Title: F38B2.4 – Adenylate kinase isoenzyme 1, Caenorhabditis elegans

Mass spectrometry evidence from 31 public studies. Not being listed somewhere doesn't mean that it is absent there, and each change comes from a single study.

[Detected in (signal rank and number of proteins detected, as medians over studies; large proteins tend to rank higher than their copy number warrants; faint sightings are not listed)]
dauer larva; #190 of 3100 (1 study)
larva; #380 of 3300 (1 study)
gravid adult; #430 of 3400 (1 study)
whole body; #610 of 4900 (10 studies, middle half 480 to 940)
young adult; #640 of 4900 (3 studies, 560 to 1200)
whole organism; #740 of 4100 (6 studies, 420 to 1000)
L4 larva; #720 of 3800 (2 studies, 420 to 1000)
whole worm; #500 of 1400 (1 study)
whole animal; #1100 of 4700 (4 studies, 370 to 2200)
adult worm; #740 of 2100 (1 study)
gonad; #1100 of 2500 (1 study)

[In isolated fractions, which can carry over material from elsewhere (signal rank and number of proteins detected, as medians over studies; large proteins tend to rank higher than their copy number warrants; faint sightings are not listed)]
whole-animal lysate, soluble fraction; #120 of 4000 (1 study)
whole-animal lysate, insoluble fraction; #470 of 2700 (1 study)
whole animal, insoluble fraction; #870 of 3900 (1 study)
L4 larva, mitochondria; #1400 of 5900 (1 study)

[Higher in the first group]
adult day 5 vs adult day 1 [single whole adult Caenorhabditis elegans worms]: 2.1-fold (n=11)

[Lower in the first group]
L3 larvae (exiting dauer) vs dauer larvae [whole daf-2(e1370) mutant Caenorhabditis elegans larvae]: 2.3-fold (n=3)
200 µg/mL silica nanoparticles vs water mock control [whole 4-day-old adult Caenorhabditis elegans EG1285 unc-47p::GFP GABAergic reporter worms]: 1.6-fold (n=6)